# ZMO1527 (Acriflavin resistance protein) in Zymomonas mobilis

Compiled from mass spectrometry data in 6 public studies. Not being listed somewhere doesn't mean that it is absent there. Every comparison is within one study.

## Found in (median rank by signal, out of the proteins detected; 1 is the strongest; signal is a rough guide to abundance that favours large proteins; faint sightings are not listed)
cultured cells: no. 830 of 1500 (4 studies, 800 to 950)

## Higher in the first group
cellobiose-adapted growth vs glucose growth, in cell pellets of Zymomonas mobilis ZM4 expressing Caulobacter crescentus glycosyl hydrolase GH3: 2-fold (n=3)
minimal vs rich medium, anaerobic, growth phase, in Zymomonas mobilis ZM4 cells grown in minimal medium with glucose vs Zymomonas mobilis ZM4 cells grown in rich medium with glucose: 1.9-fold (n=3)
minimal vs rich medium, anaerobic, stationary phase, in Zymomonas mobilis ZM4 cells grown in minimal medium with glucose vs Zymomonas mobilis ZM4 cells grown in rich medium with glucose: 2.6-fold (n=3)

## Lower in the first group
lignocellulose-derived inhibitors vs none, late-glucose phase, in xylose-utilizing Zymomonas mobilis 2032 cells fermenting synthetic hydrolysate: 1.9-fold (n=3)
lignocellulose-derived inhibitors vs none, late-xylose phase, in xylose-utilizing Zymomonas mobilis 2032 cells fermenting synthetic hydrolysate: 2.2-fold (n=3)
25% hydrolysate vs minimal medium, in Zymomonas mobilis ZM4 cultures grown anaerobically: 1.8-fold (n=3)
50% hydrolysate vs minimal medium, in Zymomonas mobilis ZM4 cultures grown anaerobically: 6-fold (n=3)
100% hydrolysate vs minimal medium, in Zymomonas mobilis ZM4 cultures grown anaerobically: 14-fold (n=3)